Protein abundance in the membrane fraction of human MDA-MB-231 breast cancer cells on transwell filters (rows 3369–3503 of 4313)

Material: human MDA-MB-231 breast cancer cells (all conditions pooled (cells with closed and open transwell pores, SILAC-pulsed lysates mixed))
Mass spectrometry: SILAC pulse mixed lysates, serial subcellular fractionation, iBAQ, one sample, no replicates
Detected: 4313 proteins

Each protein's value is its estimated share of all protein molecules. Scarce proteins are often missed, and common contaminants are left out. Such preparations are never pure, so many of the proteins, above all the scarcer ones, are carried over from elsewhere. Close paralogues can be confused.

Protein adenylyltransferase SelO, mitochondrial (SELENOO): 4.8 ppm; Nck-associated protein 1 (NCKAP1): 4.8 ppm; E3 ubiquitin-protein ligase XIAP (XIAP): 4.8 ppm; KH homology domain-containing protein 4 (KHDC4): 4.7 ppm; MKI67 FHA domain-interacting nucleolar phosphoprotein (NIFK): 4.7 ppm; Aftiphilin (AFTPH): 4.7 ppm; Cyclin-G-associated kinase (GAK): 4.7 ppm; Polypeptide N-acetylgalactosaminyltransferase 5 (GALNT5): 4.7 ppm; Zinc finger protein 330 (ZNF330): 4.7 ppm; Guanine nucleotide-binding protein-like 3-like protein (GNL3L): 4.7 ppm; HLA class II histocompatibility antigen gamma chain (CD74): 4.7 ppm; Centromere protein X (CENPX): 4.7 ppm; E3 ubiquitin-protein ligase TM129 (TMEM129): 4.7 ppm; Protein FAM114A2 (FAM114A2): 4.7 ppm; Unconventional myosin-Ib (MYO1B): 4.7 ppm; Paraneoplastic antigen Ma2 (PNMA2): 4.7 ppm; Conserved oligomeric Golgi complex subunit 1 (COG1): 4.7 ppm; Deoxyhypusine synthase (DHPS): 4.7 ppm; Gem-associated protein 5 (GEMIN5): 4.6 ppm.
Cyclic GMP-AMP synthase (CGAS): 4.6 ppm; LIM domain only protein 7 (LMO7): 4.6 ppm; Disabled homolog 2 (DAB2): 4.6 ppm; HAUS augmin-like complex subunit 7 (HAUS7): 4.6 ppm; AP-4 complex accessory subunit Tepsin (TEPSIN): 4.6 ppm; DNA (cytosine-5)-methyltransferase 1 (DNMT1): 4.6 ppm; Golgi phosphoprotein 3-like (GOLPH3L): 4.6 ppm; N(6)-adenosine-methyltransferase catalytic subunit METTL3 (METTL3): 4.6 ppm; Prolow-density lipoprotein receptor-related protein 1 (LRP1): 4.6 ppm; Ecotropic viral integration site 5 protein homolog (EVI5): 4.6 ppm; Patatin-like phospholipase domain-containing protein 2 (PNPLA2): 4.6 ppm; Aldo-keto reductase family 1 member A1 (AKR1A1): 4.6 ppm; Ubiquitin domain-containing protein 1 (UBTD1): 4.6 ppm; CD63 antigen (CD63): 4.6 ppm; Rab GTPase-binding effector protein 1 (RABEP1): 4.6 ppm; 55 kDa erythrocyte membrane protein (MPP1): 4.6 ppm; Ankyrin repeat and KH domain-containing protein 1 (ANKHD1): 4.6 ppm; Toll-like receptor 2 (TLR2): 4.6 ppm; Septin-6 (SEPTIN6): 4.6 ppm.
Tetratricopeptide repeat protein 27 (TTC27): 4.6 ppm; Nuclear receptor corepressor 1 (NCOR1): 4.5 ppm; Alkaline phosphatase, placental type (ALPP/ALPG): 4.5 ppm; Splicing factor YJU2 (YJU2): 4.5 ppm; UBX domain-containing protein 6 (UBXN6): 4.5 ppm; Nuclear factor NF-kappa-B p105 subunit (NFKB1): 4.5 ppm; Pleckstrin homology-like domain family B member 2 (PHLDB2): 4.5 ppm; Transmembrane protein 222 (TMEM222): 4.5 ppm; Fos-related antigen 1 (FOSL1): 4.5 ppm; Cytoplasmic aconitate hydratase (ACO1): 4.5 ppm; DNA repair protein RAD50 (RAD50): 4.5 ppm; Ribonuclease H2 subunit A (RNASEH2A): 4.5 ppm; Small ribosomal subunit protein bS6m (MRPS6): 4.4 ppm; Arf-GAP with coiled-coil, ANK repeat and PH domain-containing protein 2 (ACAP2): 4.4 ppm; Myosin phosphatase Rho-interacting protein (MPRIP): 4.4 ppm; Beta-adrenergic receptor kinase 1 (GRK2/GRK3): 4.4 ppm; Translation factor GUF1, mitochondrial (GUF1): 4.4 ppm; Pericentriolar material 1 protein (PCM1): 4.4 ppm; Cilia- and flagella-associated protein 298 (CFAP298): 4.4 ppm.
N-acetyl-D-glucosamine kinase (NAGK): 4.4 ppm; Trafficking protein particle complex subunit 4 (TRAPPC4): 4.4 ppm; E3 ubiquitin-protein transferase MAEA (MAEA): 4.4 ppm; Amidophosphoribosyltransferase (PPAT): 4.4 ppm; Sorting nexin-17 (SNX17): 4.4 ppm; WD repeat-containing protein 20 (WDR20): 4.4 ppm; Non-homologous end-joining factor 1 (NHEJ1): 4.4 ppm; Protein transport protein Sec24A (SEC24A): 4.4 ppm; ARF GTPase-activating protein GIT1 (GIT1): 4.4 ppm; TRIO and F-actin-binding protein (TRIOBP): 4.4 ppm; DNA polymerase delta subunit 3 (POLD3): 4.4 ppm; Golgi pH regulator B (GPR89B/GPR89A): 4.4 ppm; Receptor-type tyrosine-protein phosphatase F (PTPRF): 4.4 ppm; Target of rapamycin complex subunit LST8 (MLST8): 4.3 ppm; Beta-arrestin-1 (ARRB1): 4.3 ppm; Kinesin-like protein KIF13B (KIF13B): 4.3 ppm; V-type proton ATPase subunit H (ATP6V1H): 4.3 ppm; Protein O-linked-mannose beta-1,2-N-acetylglucosaminyltransferase 1 (POMGNT1): 4.3 ppm; Vacuolar protein sorting-associated protein 45 (VPS45): 4.3 ppm.
Probable proline--tRNA ligase, mitochondrial (PARS2): 4.3 ppm; Protein Njmu-R1 (C17orf75): 4.3 ppm; Branched-chain alpha-ketoacid dehydrogenase kinase (BCKDK): 4.3 ppm; RNA-binding protein NOB1 (NOB1): 4.3 ppm; Phosphatidylinositol 3-kinase catalytic subunit type 3 (PIK3C3): 4.3 ppm; Protein FAM171A1 (FAM171A1): 4.3 ppm; Transmembrane protein 131 (TMEM131): 4.3 ppm; Nischarin (NISCH): 4.3 ppm; Ubiquitin carboxyl-terminal hydrolase 15 (USP15): 4.3 ppm; Dual specificity protein phosphatase 23 (DUSP23): 4.3 ppm; WD repeat domain-containing protein 83 (WDR83): 4.3 ppm; CDK-activating kinase assembly factor MAT1 (MNAT1): 4.3 ppm; E3 ubiquitin-protein ligase NEDD4-like (NEDD4L): 4.3 ppm; Protein misato homolog 1 (MSTO1): 4.3 ppm; Protein HEXIM2 (HEXIM2): 4.3 ppm; Vang-like protein 1 (VANGL1): 4.2 ppm; Dystonin (DST): 4.2 ppm; Protein NEDD1 (NEDD1): 4.2 ppm; Tumor necrosis factor receptor superfamily member 10A (TNFRSF10A): 4.2 ppm.
E3 ubiquitin-protein ligase Itchy homolog (ITCH): 4.2 ppm; Inactive glycosyltransferase 25 family member 3 (CERCAM): 4.2 ppm; Probable ATP-dependent RNA helicase DDX56 (DDX56): 4.2 ppm; Scavenger receptor class B member 1 (SCARB1): 4.2 ppm; Mitotic spindle assembly checkpoint protein MAD2A (MAD2L1): 4.2 ppm; Sickle tail protein homolog (KIAA1217): 4.2 ppm; Interferon-induced protein with tetratricopeptide repeats 2 (IFIT2): 4.2 ppm; Heme A synthase COX15 (COX15): 4.2 ppm; Adenylate cyclase type 9 (ADCY9): 4.2 ppm; Protein IWS1 homolog (IWS1): 4.1 ppm; Lysosomal alpha-mannosidase (MAN2B1): 4.1 ppm; Sphingomyelin phosphodiesterase 2 (SMPD2): 4.1 ppm; Protein MEMO1 (MEMO1): 4.1 ppm; U3 small nucleolar RNA-associated protein 25 homolog (UTP25): 4.1 ppm; tRNA (guanine(27)-N(2))-dimethyltransferase (TRMT1L): 4.1 ppm; Lysosomal Pro-X carboxypeptidase (PRCP): 4.1 ppm; Diphosphomevalonate decarboxylase (MVD): 4.1 ppm; Ribonucleoside-diphosphate reductase large subunit (RRM1): 4.1 ppm; 2-amino-3-ketobutyrate coenzyme A ligase, mitochondrial (GCAT): 4.1 ppm.
Protein Aster-A (GRAMD1A): 4.1 ppm; Phosphatidylinositol-3,5-bisphosphate 3-phosphatase MTMR14 (MTMR14): 4.1 ppm; Bifunctional coenzyme A synthase (COASY): 4.1 ppm; Protein AHNAK2 (AHNAK2): 4.1 ppm; Docking protein 1 (DOK1): 4.1 ppm; ERBB receptor feedback inhibitor 1 (ERRFI1): 4.1 ppm; Thymocyte nuclear protein 1 (THYN1): 4 ppm; Ubiquitin carboxyl-terminal hydrolase 19 (USP19): 4 ppm; Regulator of nonsense transcripts 3B (UPF3B): 4 ppm; CCR4-NOT transcription complex subunit 1 (CNOT1): 4 ppm; U8 snoRNA-decapping enzyme (NUDT16): 4 ppm; Cleavage stimulation factor subunit 2 tau variant (CSTF2T): 4 ppm; Cytosolic Fe-S cluster assembly factor NUBP1 (NUBP1): 4 ppm; TBC1 domain family member 13 (TBC1D13): 4 ppm; Secernin-2 (SCRN2): 4 ppm; Deoxycytidine kinase (DCK): 4 ppm; Putative monooxygenase p33MONOX (KIAA1191): 4 ppm; Fermitin family homolog 2 (FERMT2): 4 ppm; Lipopolysaccharide-responsive and beige-like anchor protein (LRBA): 4 ppm.
DNA-directed RNA polymerase II subunit RPB3 (POLR2C): 4 ppm; Next to BRCA1 gene 1 protein (NBR1): 4 ppm.